Homo sapiens Q59GM9 – Alpha-1,4 glucan phosphorylase

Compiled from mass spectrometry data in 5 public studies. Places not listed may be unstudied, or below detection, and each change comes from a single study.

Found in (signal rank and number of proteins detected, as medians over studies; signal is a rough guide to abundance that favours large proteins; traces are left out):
  T2 cells [no. 340 of 4700 (1 study)]
  liver microtissues [no. 220 of 1300 (1 study)]
  interventricular septum [no. 980 of 5400 (1 study)]

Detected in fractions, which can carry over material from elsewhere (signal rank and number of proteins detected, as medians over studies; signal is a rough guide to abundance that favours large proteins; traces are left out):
  MHCC97L cells, extracellular vesicles [no. 24 of 1500 (1 study)]
  MHCCLM3 cells, extracellular vesicles [no. 39 of 1500 (1 study)]
  MIHA cells, extracellular vesicles [no. 110 of 1800 (1 study)]

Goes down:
  human gingival fibroblasts cultured in vitro; HSV-1 infection 36 h vs 0 h: 1.6× (n=3)